# ARSD – Arylsulfatase D in Homo sapiens

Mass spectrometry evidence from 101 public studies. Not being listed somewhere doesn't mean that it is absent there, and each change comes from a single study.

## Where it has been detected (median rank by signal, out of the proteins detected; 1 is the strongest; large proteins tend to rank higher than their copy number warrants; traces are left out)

- primary hepatocytes  rank 1200 of 5400 (2 studies, 1000 to 1400)
- hepatocytes  rank 1100 of 4100 (5 studies, 1100 to 1700)
- hepatocyte spheroids  rank 1500 of 3400 (2 studies, 1400 to 1700)
- temporal artery  rank 1800 of 4200 (1 study)
- bronchoalveolar lavage fluid  rank 2000 of 4600 (1 study)
- skin tumor  rank 2400 of 6500 (1 study)
- jejunal enterocytes  rank 2400 of 6200 (1 study)
- liver  rank 2200 of 4900 (12 studies, middle half 2000 to 2500)
- bile duct  rank 2300 of 4600 (1 study)
- exocrine pancreas  rank 2900 of 6700 (1 study)
- liver spheroids  rank 3000 of 5900 (1 study)
- kidney tubules  rank 2700 of 5000 (1 study)
- mammary xenograft tumor (Homo sapiens with Mus musculus)  rank 3500 of 8100 (1 study)
- occipital artery  rank 2600 of 4200 (1 study)
- jejunal mucosa  rank 3400 of 6400 (1 study)
- kidney  rank 2900 of 4800 (2 studies, 2100 to 3800)
- iPSC-derived astrocytes  rank 3400 of 6000 (2 studies, 3100 to 3600)
- peripheral blood leukemia cells  rank 3500 of 5800 (1 study)
- kidney cortex  rank 3700 of 6200 (1 study)
- ovarian tumor  rank 4400 of 8900 (1 study)
- colorectal tumor  rank 3900 of 7000 (2 studies, 1300 to 6600)
- anterior lens capsule  rank 3500 of 5500 (1 study)
- AML cells  rank 3900 of 6300 (2 studies, 3700 to 4000)
- metastatic pancreatic ductal adenocarcinoma tumor  rank 4100 of 7000 (1 study)
- colorectal adenoma  rank 4000 of 6300 (2 studies, 3300 to 4600)
- microglia  rank 4300 of 7200 (1 study)
- valve interstitial cells  rank 4400 of 7600 (1 study)
- MCF7 cells  rank 4300 of 6900 (5 studies, 2000 to 5300)
- synovial membrane  rank 4400 of 7000 (1 study)
- MCF7 and T47D cells  rank 4500 of 7400 (1 study)
- A549 cells  rank 4700 of 7700 (2 studies, 4100 to 5400)
- A-498 cells  rank 4700 of 7400 (1 study)
- SW1463 cells  rank 5100 of 8600 (1 study)
- medulloblastoma  rank 5000 of 8200 (1 study)
- lung  rank 5300 of 8800 (1 study)
- medulloblastoma tumor  rank 5100 of 8300 (1 study)
- kidney tubulointerstitium  rank 4600 of 6800 (1 study)
- jejunal enteroids  rank 4600 of 6700 (1 study)
- THP-1 macrophages (Homo sapiens with Vaccinia virus)  rank 4800 of 7200 (1 study)
- A549 cells (Homo sapiens with Influenza A virus)  rank 5300 of 8600 (1 study)
- SH-SY5Y cells  rank 5300 of 8500 (2 studies, 4300 to 6200)
- endothelial colony forming cells  rank 5300 of 8300 (1 study)
- pancreatic islets  rank 4800 of 6900 (1 study)
- VCaP cells  rank 4900 of 7100 (1 study)
- THP-1 macrophages  rank 4900 of 7100 (1 study)
- pancreatic tumor  rank 5200 of 7600 (1 study)
- iPSC-derived macrophages  rank 5700 of 9100 (1 study)
- SEM cells  rank 5400 of 8100 (1 study)
- ARPE-19 cells  rank 5600 of 8300 (1 study)
- BT-20 cells  rank 5600 of 8100 (1 study)
- iPSC-derived neural cells  rank 5600 of 8300 (1 study)
- KYSE-270 cells  rank 5700 of 8300 (1 study)
- iPSC-derived cardiomyocytes  rank 7600 of 11000 (1 study)

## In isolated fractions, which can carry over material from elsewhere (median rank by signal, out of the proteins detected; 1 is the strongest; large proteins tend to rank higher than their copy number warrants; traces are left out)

- liver, microsomes  rank 750 of 3800 (1 study)
- retinal pigment epithelium, mitochondria-enriched fraction  rank 1000 of 4100 (1 study)

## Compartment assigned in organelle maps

- endoplasmic reticulum (UniProt gives lysosome)  SGBS adipocytes, THP-1 cells
- plasma membrane (UniProt gives lysosome)  A549 cells

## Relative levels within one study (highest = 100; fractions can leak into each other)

- liver cancer cell lines 100, pleura cancer cell lines 88, kidney cancer cell lines 74, central nervous system cancer cell lines 65, down to esophagus cancer cell lines 31
- MCF7 cells 100, HCC70 cells 78, BT-549 cells 57, HCC1187 cells 56, down to LCC2 cells 47
- MCF7 cells 100, MDA-MB-157 cells 82, HCC1419 cells 73, CAL-51 cells 70, down to HCC1143 cells 47
- hepatocytes 100, Kupffer cells 8, hepatic stellate cells 2, liver sinusoidal endothelial cells 1
- Kasumi-10 cells 100, MHH-CALL-3 cells 63, COG-LL-355h cells 58, Kasumi-2 cells 54, down to MN-60 cells 17
- stromal vascular fraction 100, adipocytes 38

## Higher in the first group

- 6 Gy irradiation (48 h) vs untreated, in PBRM1 knockout cells, in human 1BR3-hTERT immortalized fibroblasts: 1.9x (n=2)
- 22Rv1 prostate cancer cells vs benign RWPE-1 cells, both in MEM, in human 22Rv1 prostate cancer cells vs human RWPE-1 benign prostate epithelial cells: quantified only in 22Rv1 (n=3)
- YRDC knockdown vs control knockdown, both in high threonine medium, in human GSC456 glioblastoma stem cells: 1.8x (n=4)
- gefitinib-resistant HCC827/GR vs parental HCC827, in human HCC827 lung adenocarcinoma cells: 2.6x (n=3)
- induced hepatocytes vs iPSCs, both control, in induced hepatocytes differentiated from human iPSCs in culture vs human induced pluripotent stem cells: quantified only in iHep control (n=5)
- Ngn2-induced neurons (18 days) vs hiPSCs, in human hiPSC-derived Ngn2-induced neurons vs human hiPSCs: 5.3x (n=2)
- day 1 vs day 0 of neuronal differentiation, in H9 human embryonic stem cells differentiating into induced neurons by NGN2 induction: 2.3x (n=2)
- day 2 vs day 0 of neuronal differentiation, in H9 human embryonic stem cells differentiating into induced neurons by NGN2 induction: 3.7x (n=2)
- day 4 vs day 0 of neuronal differentiation, in H9 human embryonic stem cells differentiating into induced neurons by NGN2 induction: 4.9x (n=2)
- day 6 vs day 0 of neuronal differentiation, in H9 human embryonic stem cells differentiating into induced neurons by NGN2 induction: 7.6x (n=2); this study has 5 more such comparisons
- day 60 vs day 5 of maturation, wild type, in human iPSC-derived cardiomyocytes: 6.1x (n=3)
- day 60 vs day 5 of maturation, cTnC D65A mutant, in human iPSC-derived cardiomyocytes: 2.7x (n=3)
- apical-out suspension culture vs Matrigel culture, both in differentiation medium for 6 days, in human jejunal enteroids derived from adult stem cells: 1.9x (n=4)
- LNCaP prostate cancer cells vs benign RWPE-1 cells, both in MEM, in human LNCaP prostate cancer cells vs human RWPE-1 benign prostate epithelial cells: quantified only in LNCaP (n=3)
- 10 nM R1881 vs ethanol vehicle, in human LNCaP cells grown in charcoal-stripped serum medium: 1.7x (n=3)
- compound T (48 h) vs DMSO, in human LNCaP cells: 1.6x (n=3)
- hypoxia (1% O2) vs normoxia, in mitochondria isolated from human MCF-7 cells: 3.1x
- STARD7 shRNA knockdown vs control shRNA, in human MCF7 breast cancer cells: 2.4x (n=3)
- long-term estrogen-deprived (LTED) vs parental, both serum-starved and unstimulated, in human MCF7 breast cancer cells: 2x (n=3)
- long-term estrogen-deprived (LTED) cells in their own estrogen-free medium vs parental cells in normal medium, in human MCF7 breast cancer cells: 3.8x (n=3)
- long-term estrogen deprivation vs parental regular medium, in human MCF7 breast cancer cells: 3.3x (n=3)
- PC3 prostate cancer cells vs benign RWPE-1 cells, both in MEM, in human PC3 prostate cancer cells vs human RWPE-1 benign prostate epithelial cells: quantified only in PC3 (n=3)
- day 3 vs day 0 of neuronal induction, 2D culture, in human ReNcell neural stem cells differentiated into neurons: 1.7x (n=2)
- day 8 vs day 0 of neuronal induction, 2D culture, in human ReNcell neural stem cells differentiated into neurons: 2.5x (n=2)
- day 18 vs day 0 of neuronal induction, 2D culture, in human ReNcell neural stem cells differentiated into neurons: 2.9x (n=2)
- day 3 vs day 0 of neuronal induction, 3D culture, in human ReNcell neural stem cells differentiated into neurons: 1.8x (n=2); this study has 2 more such comparisons
- CTCF degradation by IAA (48 h) vs untreated, in human SEM B-cell acute lymphoblastic leukemia cells carrying an auxin-inducible degron on CTCF: 1.5x (n=3)
- differentiated vs undifferentiated, wild type, in human SH-SY5Y neuroblastoma cells: 2.9x (n=3)
- differentiation for 10 days vs undifferentiated, wild type, in human SH-SY5Y neuroblastoma cells: 5x (n=3)
- PMA-differentiated M0 macrophages vs undifferentiated THP-1 monocytes, in PMA-differentiated human THP-1 macrophages vs human THP-1 cells: 2.3x (n=3)

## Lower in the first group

- invasive carcinoma vs FOXJ1-negative epithelium, in laser-microdissected epithelial cells from human fallopian tube lesions and high-grade serous carcinoma: 1.9x (n=6)
- iPSC 201B7 vs parental dermal fibroblasts, in human induced pluripotent stem cells 201B7 vs human dermal fibroblasts HDF1388 in culture: 2.7x (n=3)
- hepatocellular carcinoma tumor vs adjacent non-tumor tissue, in liver tissue from patients with hepatocellular carcinoma: 4.7x (n=124)
- hepatocellular carcinoma tumor vs matched adjacent non-tumor tissue, in liver tissue of hepatocellular carcinoma patients: 2.1x (n=8)
- lymphocyte-rich hepatocellular carcinoma vs adjacent normal tissue, in formalin-fixed paraffin-embedded liver tissue from patients with hepatocellular carcinoma: 1.6x (n=13)
- large cell neuroendocrine carcinoma vs adenocarcinoma, in early-stage non-small cell lung cancer tumours: 1.4x (n=10)
- crenolanib plus HPI-1 combination vs DMSO control, in human MOLM-14 acute myeloid leukemia cells: 1.3x (n=3)

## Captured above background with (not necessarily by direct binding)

- HA-calnexin pull-down vs HA tag alone, mock-infected, in anti-HA pull-downs from human A549 cells constitutively expressing HA-tagged proteins: quantified only in CNX mock (n=4)

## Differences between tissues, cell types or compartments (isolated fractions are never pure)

- primary adipocytes vs stromal vascular fraction, in Homo sapiens: 2.3x lower (n=7)
- hepatic stellate cells vs hepatocytes, in Homo sapiens: 54x lower (n=3)
- liver sinusoidal endothelial cells vs hepatocytes, in Homo sapiens: 91x lower (n=3)
- islets vs exocrine tissue, non-pregnant, in Homo sapiens: 2.1x lower (n=6)
- whole adipose tissue vs stromal vascular fraction, in Homo sapiens: 2.1x lower (n=7)